**Shoot metabolites of Arabidopsis thaliana accession Bur-0 under nitrogen deficiency versus nitrogen-sufficient control**

Bur-0 plants were grown in soil on an automated phenotyping platform and kept well watered. They received either a 5 mM nitrate nutrient solution (control) or the same volume at 0.5 mM nitrate (nitrogen deficiency). Shoots were harvested and a polar extract with ribitol as internal standard was derivatized and analysed by gas chromatography–mass spectrometry with electron ionization.

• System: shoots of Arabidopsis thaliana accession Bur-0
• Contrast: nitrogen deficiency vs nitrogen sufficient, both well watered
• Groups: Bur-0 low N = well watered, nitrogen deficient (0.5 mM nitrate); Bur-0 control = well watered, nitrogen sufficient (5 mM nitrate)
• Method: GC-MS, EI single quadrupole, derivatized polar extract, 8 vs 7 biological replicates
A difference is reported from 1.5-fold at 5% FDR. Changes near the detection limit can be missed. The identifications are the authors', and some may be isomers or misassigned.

Of 99 compounds tested, 40 were higher and 18 lower in “Bur-0 low N” than in “Bur-0 control”.

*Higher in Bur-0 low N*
• Raffinose | 6x, 8/8 agree
• Inositol 1-phosphate | 5.6x, 8/8 agree
• Galactinol | 5.5x, 8/8 agree
• Digalactosylglycerol | 5x, 8/8 agree
• Ribulose 5-phosphate | 4.1x, 8/8 agree
• Arabitol | 3.8x, 7/8 agree
• Sedoheptulose 7-phosphate | 3.3x, 8/8 agree
• myo-Inositol | 2.8x, 8/8 agree
• Glycerol 3-phosphate | 2.7x, 8/8 agree
• Succinic acid | 2.6x, 8/8 agree
• Fructose | 2.6x, 8/8 agree
• 2-Oxoglutaric acid | 2.5x, 8/8 agree
• Fumaric acid | 2.4x, 8/8 agree
• Ribose 5-phosphate | 2.3x, 8/8 agree
• Erythronic acid | 2.3x, 8/8 agree
• alpha-Tocopherol | 2.3x, 8/8 agree
• Galactose | 2.3x, 8/8 agree
• scyllo-Inositol | 2.3x, 8/8 agree
• Citric acid | 2.2x, 8/8 agree
• Pentonic acid | 2.1x, 8/8 agree
• Phosphoric acid | 2x, 8/8 agree
• Glyceric acid | 2x, 8/8 agree
• Mannose | 2x, 8/8 agree
• Glycerophosphoinositol | 2x, 8/8 agree
• Glucuronic acid | 2x, 8/8 agree
• Galactonic acid | 2x, 8/8 agree
• Nicotinic acid | 1.9x, 8/8 agree
• Cholesterol | 1.9x, 8/8 agree
• Indole-3-acetonitrile | 1.9x, 8/8 agree
• Histidine | 1.9x, 8/8 agree
• Ribonic acid | 1.9x, 8/8 agree
• Gluconic acid | 1.9x, 8/8 agree
• Maleic acid | 1.9x, 8/8 agree
• Glucose | 1.9x, 8/8 agree
• Threonic acid | 1.8x, 8/8 agree
• Trehalose | 1.7x, 8/8 agree
• Dehydroascorbic acid | 1.6x, 8/8 agree
• Glycerophosphoglycerol | 1.6x, 8/8 agree
• Maltose | 1.5x, 7/8 agree
• trans-Aconitic acid | 1.5x, 8/8 agree

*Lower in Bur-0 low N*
• Glutamine | 12x, 8/8 agree
• Agmatine | 10x, 5/5 agree
• Glycine | 9.4x, 8/8 agree
• Asparagine | 6.7x, 8/8 agree
• Homoserine | 6.6x, 8/8 agree
• Arginine | 6.4x, 8/8 agree
• Alanine | 3.7x, 8/8 agree
• Threonine | 3.4x, 8/8 agree
• 2-Isopropylmalic acid | 3.1x, 8/8 agree
• Putrescine | 2.7x, 8/8 agree
• FA 18:3 | 2.5x, 8/8 agree
• Ferulic acid | 2.1x, 8/8 agree
• Lysine | 1.9x, 8/8 agree
• Proline | 1.9x, 8/8 agree
• Glycerol | 1.8x, 7/8 agree
• Caffeic acid | 1.7x, 8/8 agree
• Aspartic acid | 1.7x, 8/8 agree
• Palmitoleic acid | 1.5x, 7/8 agree

The nitrogen-rich amino acids glutamine, asparagine, arginine and glycine fall most strongly, along with the polyamine precursor agmatine, as expected when nitrate supply is low. Galactinol and raffinose, the first steps of the raffinose-family oligosaccharide pathway, rise together with myo-inositol and TCA-cycle acids such as 2-oxoglutarate, succinate, fumarate and citrate.